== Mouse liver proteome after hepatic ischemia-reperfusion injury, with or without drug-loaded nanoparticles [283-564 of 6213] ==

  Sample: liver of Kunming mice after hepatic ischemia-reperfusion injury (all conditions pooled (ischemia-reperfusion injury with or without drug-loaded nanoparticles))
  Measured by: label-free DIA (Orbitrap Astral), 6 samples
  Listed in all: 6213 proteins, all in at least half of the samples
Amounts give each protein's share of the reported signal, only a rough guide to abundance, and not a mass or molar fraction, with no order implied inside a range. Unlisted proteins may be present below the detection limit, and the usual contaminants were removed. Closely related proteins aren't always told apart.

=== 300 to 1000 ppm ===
Gene	Protein name
Aass	Alpha-aminoadipic semialdehyde synthase, mitochondrial
Abcd3	ATP-binding cassette sub-family D member 3
Abhd14b	Putative protein-lysine deacylase ABHD14B
Acadvl	Very long-chain specific acyl-CoA dehydrogenase, mitochondrial
Acly	ATP-citrate synthase
Aco1	Cytoplasmic aconitate hydratase
Acp1	Low molecular weight phosphotyrosine protein phosphatase
Acsl5	Long-chain-fatty-acid--CoA ligase 5
Actr3	Actin-related protein 3
Adh4	All-trans-retinol dehydrogenase [NAD(+)] ADH4
Afg2a	ATPase family gene 2 protein homolog A
Agk	Acylglycerol kinase, mitochondrial
Agxt	Alanine--glyoxylate aminotransferase
Agxt2	Alanine--glyoxylate aminotransferase 2, mitochondrial
Aifm1	Apoptosis-inducing factor 1, mitochondrial
Ak3	GTP:AMP phosphotransferase AK3, mitochondrial
Akr1a1	Aldo-keto reductase family 1 member A1
Akr1c13	Aldo-keto reductase family 1 member C13
Akr1c18	Aldo-keto reductase family 1 member C18
Aldh5a1	Succinate-semialdehyde dehydrogenase, mitochondrial
Aldh8a1	2-aminomuconic semialdehyde dehydrogenase
Aldh9a1	4-trimethylaminobutyraldehyde dehydrogenase
Aldoa	Fructose-bisphosphate aldolase A
Amdhd1	Probable imidazolonepropionase
Anp32a	Acidic leucine-rich nuclear phosphoprotein 32 family member A
Anxa5	Annexin A5
Anxa6	Annexin A6
Apoe	Apolipoprotein E
Arcn1	Coatomer subunit delta
Arf5	ADP-ribosylation factor 5
Asgr1	Asialoglycoprotein receptor 1
Atp1a1	Sodium/potassium-transporting ATPase subunit alpha-1
Atp2a2	Sarcoplasmic/endoplasmic reticulum calcium ATPase 2
Atp5f1e	ATP synthase F(1) complex subunit epsilon, mitochondrial
Atp5me	ATP synthase F(0) complex subunit e, mitochondrial
Atp5mg	ATP synthase F(0) complex subunit g, mitochondrial
Atp5mj	ATP synthase F(0) complex subunit j, mitochondrial
Atp5mk	ATP synthase F(0) complex subunit k, mitochondrial
Bcap31	B-cell receptor-associated protein 31
Bckdha	2-oxoisovalerate dehydrogenase subunit alpha, mitochondrial
Bckdhb	2-oxoisovalerate dehydrogenase subunit beta, mitochondrial
Blvrb	Flavin reductase (NADPH)
Bsg	Basigin
C3	Complement C3
Ca2	Carbonic anhydrase 2
Canx	Calnexin
Cbr1	Carbonyl reductase [NADPH] 1
Cbs	Cystathionine beta-synthase
Cdc42	Cell division control protein 42 homolog
Ces3b	Carboxylesterase 3B
Cfl1	Cofilin-1
Cfl2	Cofilin-2
Cisd1	CDGSH iron-sulfur domain-containing protein 1
Cltc	Clathrin heavy chain 1
Cmbl	Carboxymethylenebutenolidase homolog
Cox7c	Cytochrome c oxidase subunit 7C, mitochondrial
Cpox	Oxygen-dependent coproporphyrinogen-III oxidase, mitochondrial
Cryz	Quinone oxidoreductase
Ctsb	Cathepsin B
Cyb5b	Cytochrome b5 type B
Cyb5r3	NADH-cytochrome b5 reductase 3
Cyp27a1	Sterol 26-hydroxylase, mitochondrial
Cyp2a12	Cytochrome P450 2A12
Cyp2c39	Cytochrome P450 2C39
Cyp2c40	Cytochrome P450 2C40
Cyp2c70	Cytochrome P450 2C70
Cyp2d10	Cytochrome P450 2D10
Cyp3a41a	Cytochrome P450 3A41
Dcxr	L-xylulose reductase
Ddost	Dolichyl-diphosphooligosaccharide--protein glycosyltransferase 48 kDa subunit
Decr2	Peroxisomal 2,4-dienoyl-CoA reductase [(3E)-enoyl-CoA-producing]
Dhrs4	Dehydrogenase/reductase SDR family member 4
Dhtkd1	2-oxoadipate dehydrogenase complex component E1
Dlat	Dihydrolipoyllysine-residue acetyltransferase component of pyruvate dehydrogenase complex, mitochondrial
Dld	Dihydrolipoyl dehydrogenase, mitochondrial
Dnajc2	DnaJ homolog subfamily C member 2
Dpyd	Dihydropyrimidine dehydrogenase [NADP(+)]
Dpys	Dihydropyrimidinase
Dstn	Destrin
Echdc2	Enoyl-CoA hydratase domain-containing protein 2, mitochondrial
Echdc3	Enoyl-CoA hydratase domain-containing protein 3, mitochondrial
Eci1	Enoyl-CoA delta isomerase 1, mitochondrial
Eef1b	Elongation factor 1-beta
Eef1d	Elongation factor 1-delta
Eef1g	Elongation factor 1-gamma
Eif3a	Eukaryotic translation initiation factor 3 subunit A
Eif3h	Eukaryotic translation initiation factor 3 subunit H
Eif4a1	Eukaryotic initiation factor 4A-I
Eif5a	Eukaryotic translation initiation factor 5A-1
Etfdh	Electron transfer flavoprotein-ubiquinone oxidoreductase, mitochondrial
Fabp2	Fatty acid-binding protein, intestinal
Fabp5	Fatty acid-binding protein 5
Fbl	rRNA 2'-O-methyltransferase fibrillarin
Fdps	Farnesyl pyrophosphate synthase
Fh	Fumarate hydratase, mitochondrial
Fkbp2	Peptidyl-prolyl cis-trans isomerase FKBP2
Fmo1	Flavin-containing monooxygenase 1
Ftcd	Formimidoyltransferase-cyclodeaminase
Gatd3	Glutamine amidotransferase-like class 1 domain-containing protein 3, mitochondrial
Gbf1	Golgi-specific brefeldin A-resistance guanine nucleotide exchange factor 1
Gc	Vitamin D-binding protein
Gcdh	Glutaryl-CoA dehydrogenase, mitochondrial
Gclc	Glutamate--cysteine ligase catalytic subunit
Gdi2	Rab GDP dissociation inhibitor beta
Gm4952	Glycine N-acyltransferase-like protein
Gpi	Glucose-6-phosphate isomerase
Gpt	Alanine aminotransferase 1
Gsta4	Glutathione S-transferase A4
Gstk1	Glutathione S-transferase kappa 1
Gstt2	Glutathione S-transferase theta-2
Gulo	L-gulonolactone oxidase
H1-0	Histone H1.0
H2-L	H-2 class I histocompatibility antigen, L-D alpha chain
Hal	Histidine ammonia-lyase
Hdlbp	Vigilin
Hibadh	3-hydroxyisobutyrate dehydrogenase, mitochondrial
Hmgb1	High mobility group protein B1
Hnrnpa3	Heterogeneous nuclear ribonucleoprotein A3
Hnrnpab	Heterogeneous nuclear ribonucleoprotein A/B
Hnrnpk	Heterogeneous nuclear ribonucleoprotein K
Hnrnpm	Heterogeneous nuclear ribonucleoprotein M
Hpn	Serine protease hepsin
Hsd17b13	17-beta-hydroxysteroid dehydrogenase 13
Hsd17b2	Estradiol 17-beta-dehydrogenase 2
Hsp90aa1	Heat shock protein HSP 90-alpha
Hyou1	Hypoxia up-regulated protein 1
Igkc	Immunoglobulin kappa constant
Immt	MICOS complex subunit Mic60
Ivd	Isovaleryl-CoA dehydrogenase, mitochondrial
Kmo	Kynurenine 3-monooxygenase
Kng1	Kininogen-1
Kyat3	Kynurenine--oxoglutarate transaminase 3
Kynu	Kynureninase
Lap3	Cytosol aminopeptidase
Ldhd	Probable D-lactate dehydrogenase, mitochondrial
Lgals9	Galectin-9
Lman1	Protein ERGIC-53
Lmna	Prelamin-A/C
Lrrc59	Leucine-rich repeat-containing protein 59
Lypla1	Acyl-protein thioesterase 1
Manf	Mesencephalic astrocyte-derived neurotrophic factor
Mccc1	Methylcrotonoyl-CoA carboxylase subunit alpha, mitochondrial
Me1	NADP-dependent malic enzyme
Mif	Macrophage migration inhibitory factor
Mpdz	Multiple PDZ domain protein
Mpst	3-mercaptopyruvate sulfurtransferase
Mtarc1	Mitochondrial amidoxime-reducing component 1
Mthfd1	C-1-tetrahydrofolate synthase, cytoplasmic
Mttp	Microsomal triglyceride transfer protein large subunit
Mug1	Murinoglobulin-1
Myh9	Myosin-9
Myl12b	Myosin regulatory light chain 12B
Myl6	Myosin light polypeptide 6
Nars1	Asparagine--tRNA ligase, cytoplasmic
Ndufa7	NADH dehydrogenase [ubiquinone] 1 alpha subcomplex subunit 7
Ndufb11	NADH dehydrogenase [ubiquinone] 1 beta subcomplex subunit 11, mitochondrial
Ndufb4	NADH dehydrogenase [ubiquinone] 1 beta subcomplex subunit 4
Ndufs6	NADH dehydrogenase [ubiquinone] iron-sulfur protein 6, mitochondrial
Nherf1	Na(+)/H(+) exchange regulatory cofactor NHE-RF1
Nit2	Omega-amidase NIT2
Nme1	Nucleoside diphosphate kinase A
Nnt	NAD(P) transhydrogenase, mitochondrial
Npm1	Nucleophosmin
Numa1	Nuclear mitotic apparatus protein 1
Pa2g4	Proliferation-associated protein 2G4
Pah	Phenylalanine-4-hydroxylase
Papss2	Bifunctional 3'-phosphoadenosine 5'-phosphosulfate synthase 2
Pbld2	Phenazine biosynthesis-like domain-containing protein 2
Pcbp1	Poly(rC)-binding protein 1
Pcca	Propionyl-CoA carboxylase alpha chain, mitochondrial
Pccb	Propionyl-CoA carboxylase beta chain, mitochondrial
Pecr	Peroxisomal trans-2-enoyl-CoA reductase
Pfn1	Profilin-1
Pgd	6-phosphogluconate dehydrogenase, decarboxylating
Pgls	6-phosphogluconolactonase
Pgm1	Phosphoglucomutase-1
Phb1	Prohibitin 1
Phb2	Prohibitin-2
Por	NADPH--cytochrome P450 reductase
Ppa1	Inorganic pyrophosphatase
Psap	Prosaposin
Psma4	Proteasome subunit alpha type-4
Psma7	Proteasome subunit alpha type-7
Psmc4	26S proteasome regulatory subunit 6B
Psmd6	26S proteasome non-ATPase regulatory subunit 6
Ptms	Parathymosin
Pzp	Pregnancy zone protein
Q91V76	Ester hydrolase C11orf54 homolog
Rab1a	Ras-related protein Rab-1A
Rabggta	Geranylgeranyl transferase type-2 subunit alpha
Rack1	Small ribosomal subunit protein RACK1
Ran	GTP-binding nuclear protein Ran
Rdx	Radixin
Reep6	Receptor expression-enhancing protein 6
Rhoa	Transforming protein RhoA
Rnh1	Ribonuclease inhibitor
Rpl11	Large ribosomal subunit protein uL5
Rpl14	Large ribosomal subunit protein eL14
Rpl22	Large ribosomal subunit protein eL22
Rpl23	Large ribosomal subunit protein uL14
Rpl23a	Large ribosomal subunit protein uL23
Rpl24	Large ribosomal subunit protein eL24
Rpl26	Large ribosomal subunit protein uL24
Rpl29	Large ribosomal subunit protein eL29
Rpl3	Large ribosomal subunit protein uL3
Rpl31	Large ribosomal subunit protein eL31
Rpl32	Large ribosomal subunit protein eL32
Rpl34	Large ribosomal subunit protein eL34
Rpl35a	Large ribosomal subunit protein eL33
Rpl36a	Large ribosomal subunit protein eL42
Rpl37a	Large ribosomal subunit protein eL43
Rpl38	Large ribosomal subunit protein eL38
Rpl5	Large ribosomal subunit protein uL18
Rpl7a	Large ribosomal subunit protein eL8
Rpl8	Large ribosomal subunit protein uL2
Rpl9	Large ribosomal subunit protein uL6
Rplp0	Large ribosomal subunit protein uL10
Rpn1	Dolichyl-diphosphooligosaccharide--protein glycosyltransferase subunit 1
Rpn2	Dolichyl-diphosphooligosaccharide--protein glycosyltransferase subunit 2
Rps11	Small ribosomal subunit protein uS17
Rps12	Small ribosomal subunit protein eS12
Rps13	Small ribosomal subunit protein uS15
Rps15	Small ribosomal subunit protein uS19
Rps15a	Small ribosomal subunit protein uS8
Rps16	Small ribosomal subunit protein uS9
Rps21	Small ribosomal subunit protein eS21
Rps24	Small ribosomal subunit protein eS24
Rps26	Small ribosomal subunit protein eS26
Rps27	Small ribosomal subunit protein eS27
Rps28	Small ribosomal subunit protein eS28
Rps5	Small ribosomal subunit protein uS7
Rps7	Small ribosomal subunit protein eS7
Rps8	Small ribosomal subunit protein eS8
Rrbp1	Ribosome-binding protein 1
Saa1	Serum amyloid A-1 protein
Sar1b	Small COPII coat GTPase SAR1B
Scd1	Acyl-CoA desaturase 1
Sdhb	Succinate dehydrogenase [ubiquinone] iron-sulfur subunit, mitochondrial
Sdhc	Succinate dehydrogenase cytochrome b560 subunit, mitochondrial
Sds	L-serine dehydratase/L-threonine deaminase
Sec61a1	Protein transport protein Sec61 subunit alpha isoform 1
Sepsecs	O-phosphoseryl-tRNA(Sec) selenium transferase
Shmt1	Serine hydroxymethyltransferase, cytosolic
Shmt2	Serine hydroxymethyltransferase, mitochondrial
Slc25a1	Tricarboxylate transport protein, mitochondrial
Slc25a20	Mitochondrial carnitine/acylcarnitine carrier protein
Slc27a5	Long-chain fatty acid transport protein 5
Slc38a3	Sodium-coupled neutral amino acid transporter 3
Slco1b2	Solute carrier organic anion transporter family member 1B2
Snd1	Staphylococcal nuclease domain-containing protein 1
Spr	Sepiapterin reductase
Spta1	Spectrin alpha chain, erythrocytic 1
Sucla2	Succinate--CoA ligase [ADP-forming] subunit beta, mitochondrial
Sult1a1	Sulfotransferase 1A1
Suox	Sulfite oxidase, mitochondrial
Taldo1	Transaldolase
Tars1	Threonine--tRNA ligase 1, cytoplasmic
Tgm2	Protein-glutamine gamma-glutamyltransferase 2
Tmsb4x	Thymosin beta-4
Tmt1b	Thiol S-methyltransferase TMT1B
Tpr	Nucleoprotein TPR
Ttc36	Tetratricopeptide repeat protein 36
Ttpa	Alpha-tocopherol transfer protein
Ttr	Transthyretin
Tuba4a	Tubulin alpha-4A chain
Tufm	Elongation factor Tu, mitochondrial
Uba1	Ubiquitin-like modifier-activating enzyme 1
Ube2l3	Ubiquitin-conjugating enzyme E2 L3
Ugp2	UTP--glucose-1-phosphate uridylyltransferase
Ugt1a1	UDP-glucuronosyltransferase 1A1
Ugt1a6	UDP-glucuronosyltransferase 1A6
Ugt2a3	UDP-glucuronosyltransferase 2A3
Ugt3a2	UDP-glucuronosyltransferase 3A2
Upb1	Beta-ureidopropionase
Uqcrh	Cytochrome b-c1 complex subunit 6, mitochondrial
Uqcrq	Cytochrome b-c1 complex subunit 8
Vapa	Vesicle-associated membrane protein-associated protein A
Vdac1	Non-selective voltage-gated ion channel VDAC1
Vdac2	Non-selective voltage-gated ion channel VDAC2
Vtn	Vitronectin
Xdh	Xanthine dehydrogenase/oxidase
Ywhaz	14-3-3 protein zeta/delta